== Bos taurus DCP1A, 5'-(N(7)-methylguanosine 5'-triphospho)-[mRNA] hydrolase ==

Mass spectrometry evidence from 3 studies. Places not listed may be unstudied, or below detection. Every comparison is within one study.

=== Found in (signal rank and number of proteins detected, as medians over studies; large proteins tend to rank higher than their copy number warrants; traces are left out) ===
* testis: no. 2300 of 4400 (1 study)
* granulosa cells: no. 2500 of 4100 (1 study)

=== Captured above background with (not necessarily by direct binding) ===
* immunoprecipitates from bovine testis; anti-alpha4s pull-down vs OX8 control antibody pull-down: 3.7× (n=4)